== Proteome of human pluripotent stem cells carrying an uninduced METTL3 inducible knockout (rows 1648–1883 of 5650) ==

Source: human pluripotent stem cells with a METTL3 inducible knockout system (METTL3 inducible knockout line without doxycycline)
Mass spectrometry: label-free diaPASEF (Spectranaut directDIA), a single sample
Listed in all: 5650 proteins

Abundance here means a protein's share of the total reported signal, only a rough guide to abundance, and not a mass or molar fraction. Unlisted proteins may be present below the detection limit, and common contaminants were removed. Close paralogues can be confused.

TRAPPC3 (Trafficking protein particle complex subunit 3): 120 ppm; SUPT6H (Transcription elongation factor SPT6): 120 ppm; ATL3 (Atlastin-3): 120 ppm; NIPSNAP2 (Protein NipSnap homolog 2): 120 ppm; BACC1 (BPTF-associated chromatin complex component 1): 120 ppm; BAG6 (Large proline-rich protein BAG6): 120 ppm; CXADR (Coxsackievirus and adenovirus receptor): 120 ppm; NAA10 (N-alpha-acetyltransferase 10): 120 ppm; ERO1A (ERO1-like protein alpha): 120 ppm; TMED4 (Transmembrane emp24 domain-containing protein 4): 120 ppm; NHP2 (H/ACA ribonucleoprotein complex subunit 2): 120 ppm; COPS8 (COP9 signalosome complex subunit 8): 120 ppm; ARMC6 (Armadillo repeat-containing protein 6): 120 ppm; CSTF1 (Cleavage stimulation factor subunit 1): 120 ppm; SMAD2 (Mothers against decapentaplegic homolog 2): 110 ppm; PHAX (Phosphorylated adapter RNA export protein): 110 ppm; UBA6 (Ubiquitin-like modifier-activating enzyme 6): 110 ppm; TFRC (Transferrin receptor protein 1): 110 ppm; FLVCR1 (Choline/ethanolamine transporter FLVCR1): 110 ppm; MRPL13 (Large ribosomal subunit protein uL13m): 110 ppm.
SALL3 (Sal-like protein 3): 110 ppm; CLPX (ATP-dependent clpX-like chaperone, mitochondrial): 110 ppm; ERMP1 (Endoplasmic reticulum metallopeptidase 1): 110 ppm; PFKP (ATP-dependent 6-phosphofructokinase, platelet type): 110 ppm; ESYT1 (Extended synaptotagmin-1): 110 ppm; NXF1 (Nuclear RNA export factor 1): 110 ppm; PTPN1 (Tyrosine-protein phosphatase non-receptor type 1): 110 ppm; MRPL22 (Large ribosomal subunit protein uL22m): 110 ppm; CD2AP (CD2-associated protein): 110 ppm; ATAD3B (ATPase family AAA domain-containing protein 3B): 110 ppm; MT-CO1 (Cytochrome c oxidase subunit 1): 110 ppm; TM9SF4 (Transmembrane 9 superfamily member 4): 110 ppm; NOP10 (H/ACA ribonucleoprotein complex subunit 3): 110 ppm; AP1S2 (AP-1 complex subunit sigma-2): 110 ppm; XPNPEP1 (Xaa-Pro aminopeptidase 1): 110 ppm; NUP133 (Nuclear pore complex protein Nup133): 110 ppm; TPMT (Thiopurine S-methyltransferase): 110 ppm; KIF2C (Kinesin-like protein KIF2C): 110 ppm; FNTA (Protein farnesyltransferase/geranylgeranyltransferase type-1 subunit alpha): 110 ppm; MRPS26 (Small ribosomal subunit protein mS26): 110 ppm.
DNAJC11 (DnaJ homolog subfamily C member 11): 110 ppm; COLGALT1 (Procollagen galactosyltransferase 1): 110 ppm; EXOSC8 (Exosome complex component RRP43): 110 ppm; CD63 (CD63 antigen): 110 ppm; SAP30BP (SAP30-binding protein): 110 ppm; DPY30 (Protein dpy-30 homolog): 110 ppm; RECQL (ATP-dependent DNA helicase Q1): 110 ppm; LARP4 (La-related protein 4): 110 ppm; PRRC1 (Protein PRRC1): 110 ppm; POLR1B (DNA-directed RNA polymerase I subunit RPA2): 110 ppm; NUFIP2 (FMR1-interacting protein NUFIP2): 110 ppm; RBP1 (Retinol-binding protein 1): 110 ppm; RPL7L1 (Ribosomal protein uL30-like): 110 ppm; NUDT11 (Diphosphoinositol polyphosphate phosphohydrolase 3-beta): 110 ppm; IMPA1 (Inositol monophosphatase 1): 110 ppm; UBE2Z (Ubiquitin-conjugating enzyme E2 Z): 110 ppm; PFDN6 (Prefoldin subunit 6): 110 ppm; NPLOC4 (Nuclear protein localization protein 4 homolog): 110 ppm; GSTM1 (Glutathione S-transferase Mu 1): 110 ppm; TUBB3 (Tubulin beta-3 chain): 110 ppm.
MAGED1 (Melanoma-associated antigen D1): 110 ppm; GAPVD1 (GTPase-activating protein and VPS9 domain-containing protein 1): 110 ppm; MCMBP (Mini-chromosome maintenance complex-binding protein): 110 ppm; RAB35 (Ras-related protein Rab-35): 110 ppm; HLA-C (HLA class I histocompatibility antigen, C alpha chain): 110 ppm; SMARCE1 (SWI/SNF-related matrix-associated actin-dependent regulator of chromatin subfamily E member 1): 110 ppm; MRPL58 (Large ribosomal subunit protein mL62): 110 ppm; DIAPH1 (Protein diaphanous homolog 1): 110 ppm; STUB1 (E3 ubiquitin-protein ligase CHIP): 110 ppm; HCCS (Holocytochrome c-type synthase): 110 ppm; NXN (Nucleoredoxin): 110 ppm; PUM3 (Pumilio homolog 3): 110 ppm; TBRG4 (FAST kinase domain-containing protein 4): 110 ppm; DDX20 (Probable ATP-dependent RNA helicase DDX20): 110 ppm; MAGED2 (Melanoma-associated antigen D2): 110 ppm; DNM1L (Dynamin-1-like protein): 110 ppm; MPHOSPH10 (U3 small nucleolar ribonucleoprotein protein MPP10): 110 ppm; CPSF2 (Cleavage and polyadenylation specificity factor subunit 2): 110 ppm; MEST (Mesoderm-specific transcript homolog protein): 110 ppm; GLS (Glutaminase kidney isoform, mitochondrial): 110 ppm.
UGT1A6 (UDP-glucuronosyltransferase 1A6): 110 ppm; SART1 (U4/U6.U5 tri-snRNP-associated protein 1): 110 ppm; ACBD3 (Golgi resident protein GCP60): 110 ppm; PTPN12 (Tyrosine-protein phosphatase non-receptor type 12): 110 ppm; COPS3 (COP9 signalosome complex subunit 3): 110 ppm; RCN3 (Reticulocalbin-3): 110 ppm; XPOT (Exportin-T): 110 ppm; LRP1 (Prolow-density lipoprotein receptor-related protein 1): 110 ppm; PDCL3 (Phosducin-like protein 3): 110 ppm; POLR2J (DNA-directed RNA polymerase II subunit RPB11-a): 110 ppm; ARL6IP1 (ADP-ribosylation factor-like protein 6-interacting protein 1): 110 ppm; CPSF3 (Cleavage and polyadenylation specificity factor subunit 3): 110 ppm; ATOX1 (Copper transport protein ATOX1): 110 ppm; NUP214 (Nuclear pore complex protein Nup214): 110 ppm; C3 (Complement C3): 110 ppm; LAMP2 (Lysosome-associated membrane glycoprotein 2): 110 ppm; TSR1 (Pre-rRNA-processing protein TSR1 homolog): 110 ppm; CECR2 (Chromatin remodeling regulator CECR2): 110 ppm; GUSB (Beta-glucuronidase): 110 ppm; CWC22 (Pre-mRNA-splicing factor CWC22 homolog): 110 ppm.
WDR75 (WD repeat-containing protein 75): 110 ppm; CHP1 (Calcineurin B homologous protein 1): 110 ppm; DDX31 (ATP-dependent DNA helicase DDX31): 110 ppm; DDX54 (ATP-dependent RNA helicase DDX54): 110 ppm; LIN28B (Protein lin-28 homolog B): 110 ppm; MRPL19 (Large ribosomal subunit protein bL19m): 110 ppm; LSM14A (Protein LSM14 homolog A): 110 ppm; ARFIP1 (Arfaptin-1): 110 ppm; GGCT (Gamma-glutamylcyclotransferase): 110 ppm; PALM2AKAP2 (PALM2-AKAP2 fusion protein): 110 ppm; KIF11 (Kinesin-like protein KIF11): 110 ppm; ATP5PF (ATP synthase peripheral stalk subunit F6, mitochondrial): 110 ppm; HEBP1 (Heme-binding protein 1): 110 ppm; CSTF2 (Cleavage stimulation factor subunit 2): 110 ppm; ERCC6L (DNA excision repair protein ERCC-6-like): 110 ppm; SMARCAD1 (SWI/SNF-related matrix-associated actin-dependent regulator of chromatin subfamily A containing DEAD/H box 1): 110 ppm; ABCB7 (Iron-sulfur clusters transporter ABCB7, mitochondrial): 110 ppm; CHMP1B (Charged multivesicular body protein 1b): 110 ppm; PGM3 (Phosphoacetylglucosamine mutase): 110 ppm; NUP85 (Nuclear pore complex protein Nup85): 110 ppm.
H1-10 (Histone H1.10): 110 ppm; CDIPT (CDP-diacylglycerol--inositol 3-phosphatidyltransferase): 110 ppm; UBE2S (Ubiquitin-conjugating enzyme E2 S): 100 ppm; GOLPH3L (Golgi phosphoprotein 3-like): 100 ppm; NOC4L (Nucleolar complex protein 4 homolog): 100 ppm; DNMT1 (DNA (cytosine-5)-methyltransferase 1): 100 ppm; PSMD9 (26S proteasome non-ATPase regulatory subunit 9): 100 ppm; PALS2 (Protein PALS2): 100 ppm; NDUFB3 (NADH dehydrogenase [ubiquinone] 1 beta subcomplex subunit 3): 100 ppm; HIBADH (3-hydroxyisobutyrate dehydrogenase, mitochondrial): 100 ppm; TIMM10 (Mitochondrial import inner membrane translocase subunit Tim10): 100 ppm; MAK16 (Protein MAK16 homolog): 100 ppm; EIF4G3 (Eukaryotic translation initiation factor 4 gamma 3): 100 ppm; PAF1 (RNA polymerase II-associated factor 1 homolog): 100 ppm; UQCRB (Cytochrome b-c1 complex subunit 7): 100 ppm; ARFGAP2 (ADP-ribosylation factor GTPase-activating protein 2): 100 ppm; ADD1 (Alpha-adducin): 100 ppm; UNC119B (Protein unc-119 homolog B): 100 ppm; TXNL4A (Thioredoxin-like protein 4A): 100 ppm; SUPT5H (Transcription elongation factor SPT5): 100 ppm.
SPRYD4 (SPRY domain-containing protein 4): 100 ppm; AGK (Acylglycerol kinase, mitochondrial): 100 ppm; CAMK2D (Calcium/calmodulin-dependent protein kinase type II subunit delta): 100 ppm; MYCBP (c-Myc-binding protein): 100 ppm; COA6 (Cytochrome c oxidase assembly factor 6 homolog): 100 ppm; LAMTOR3 (Ragulator complex protein LAMTOR3): 100 ppm; SAFB2 (Scaffold attachment factor B2): 100 ppm; HEXIM1 (Protein HEXIM1): 100 ppm; CYRIB (CYFIP-related Rac1 interactor B): 100 ppm; RAB8A (Ras-related protein Rab-8A): 100 ppm; PPIL4 (Peptidyl-prolyl cis-trans isomerase-like 4): 100 ppm; UBA3 (NEDD8-activating enzyme E1 catalytic subunit): 100 ppm; LEFTY1 (Left-right determination factor 1): 100 ppm; MYADM (Myeloid-associated differentiation marker): 100 ppm; NUP37 (Nucleoporin Nup37): 100 ppm; MRPS5 (Small ribosomal subunit protein uS5m): 100 ppm; SARS2 (Serine--tRNA ligase, mitochondrial): 100 ppm; KPNA4 (Importin subunit alpha-3): 100 ppm; CNP (2',3'-cyclic-nucleotide 3'-phosphodiesterase): 100 ppm; KIF2A (Kinesin-like protein KIF2A): 100 ppm.
DHX36 (ATP-dependent DNA/RNA helicase DHX36): 100 ppm; EHD1 (EH domain-containing protein 1): 100 ppm; MRPL45 (Large ribosomal subunit protein mL45): 100 ppm; GTF3C2 (General transcription factor 3C polypeptide 2): 100 ppm; PPM1B (Protein phosphatase 1B): 100 ppm; LPCAT1 (Lysophosphatidylcholine acyltransferase 1): 100 ppm; YARS2 (Tyrosine--tRNA ligase, mitochondrial): 100 ppm; GSPT2 (Eukaryotic peptide chain release factor GTP-binding subunit ERF3B): 100 ppm; CNOT1 (CCR4-NOT transcription complex subunit 1): 100 ppm; DDI2 (Protein DDI1 homolog 2): 100 ppm; LLPH (Protein LLP homolog): 100 ppm; PDHX (Pyruvate dehydrogenase protein X component, mitochondrial): 100 ppm; SDF2L1 (Stromal cell-derived factor 2-like protein 1): 100 ppm; QRICH1 (Transcriptional regulator QRICH1): 100 ppm; ARFGEF1 (Brefeldin A-inhibited guanine nucleotide-exchange protein 1): 100 ppm; CHMP5 (Charged multivesicular body protein 5): 100 ppm; RBM28 (RNA-binding protein 28): 100 ppm; CTR9 (RNA polymerase-associated protein CTR9 homolog): 100 ppm; TPD52 (Tumor protein D52): 100 ppm; SUPV3L1 (ATP-dependent RNA helicase SUPV3L1, mitochondrial): 100 ppm.
MBD3 (Methyl-CpG-binding domain protein 3): 100 ppm; KTN1 (Kinectin): 100 ppm; PARN (Poly(A)-specific ribonuclease PARN): 100 ppm; MAN2A1 (Alpha-mannosidase 2): 100 ppm; H1-1 (Histone H1.1): 100 ppm; RRAGB (Ras-related GTP-binding protein B): 100 ppm; PFKM (ATP-dependent 6-phosphofructokinase, muscle type): 100 ppm; PAWR (PRKC apoptosis WT1 regulator protein): 100 ppm; GNAQ (Guanine nucleotide-binding protein G(q) subunit alpha): 100 ppm; NLN (Neurolysin, mitochondrial): 100 ppm; TXLNA (Alpha-taxilin): 100 ppm; SCPEP1 (Retinoid-inducible serine carboxypeptidase): 100 ppm; SEC24C (Protein transport protein Sec24C): 100 ppm; MRPL14 (Large ribosomal subunit protein uL14m): 100 ppm; DTYMK (Thymidylate kinase): 100 ppm; TJP1 (Tight junction protein 1): 99 ppm; EIF4A2 (Eukaryotic initiation factor 4A-II): 99 ppm; MRC2 (C-type mannose receptor 2): 99 ppm; AHCYL2 (Adenosylhomocysteinase 3): 99 ppm; DAG1 (Dystroglycan 1): 99 ppm.
YES1 (Tyrosine-protein kinase Yes): 99 ppm; RPRD1B (Regulation of nuclear pre-mRNA domain-containing protein 1B): 99 ppm; NUP153 (Nuclear pore complex protein Nup153): 99 ppm; HIBCH (3-hydroxyisobutyryl-CoA hydrolase, mitochondrial): 99 ppm; NRDC (Nardilysin): 99 ppm; CLPTM1 (Putative lipid scramblase CLPTM1): 99 ppm; SRSF11 (Serine/arginine-rich splicing factor 11): 99 ppm; SEPTIN10 (Septin-10): 99 ppm; CHD8 (Chromodomain-helicase-DNA-binding protein 8): 99 ppm; CUL3 (Cullin-3): 99 ppm; RAB9A (Ras-related protein Rab-9A): 99 ppm; METTL13 (eEF1A lysine and N-terminal methyltransferase): 99 ppm; ELP3 (Elongator complex protein 3): 99 ppm; SMARCB1 (SWI/SNF-related matrix-associated actin-dependent regulator of chromatin subfamily B member 1): 99 ppm; TK1 (Thymidine kinase, cytosolic): 98 ppm; HTATSF1 (17S U2 SnRNP complex component HTATSF1): 98 ppm; YLPM1 (YLP motif-containing protein 1): 98 ppm; NUDT9 (ADP-ribose pyrophosphatase, mitochondrial): 98 ppm; MRPS15 (Small ribosomal subunit protein uS15m): 98 ppm; PPP2R5D (Serine/threonine-protein phosphatase 2A 56 kDa regulatory subunit delta isoform): 98 ppm.
PPP4R2 (Serine/threonine-protein phosphatase 4 regulatory subunit 2): 98 ppm; TBC1D23 (TBC1 domain family member 23): 98 ppm; MRPL43 (Large ribosomal subunit protein mL43): 98 ppm; AP3D1 (AP-3 complex subunit delta-1): 98 ppm; TEX10 (Testis-expressed protein 10): 98 ppm; MRPS6 (Small ribosomal subunit protein bS6m): 98 ppm; ESRP1 (Epithelial splicing regulatory protein 1): 98 ppm; ASCC3 (Activating signal cointegrator 1 complex subunit 3): 98 ppm; WDR82 (WD repeat-containing protein 82): 97 ppm; DBNL (Drebrin-like protein): 97 ppm; CHCHD4 (Mitochondrial intermembrane space import and assembly protein 40): 97 ppm; TIA1 (Cytotoxic granule associated RNA binding protein TIA1): 97 ppm; GPX4 (Phospholipid hydroperoxide glutathione peroxidase GPX4): 97 ppm; PUM1 (Pumilio homolog 1): 97 ppm; RRM2 (Ribonucleoside-diphosphate reductase subunit M2): 97 ppm; DCAF7 (DDB1- and CUL4-associated factor 7): 97 ppm.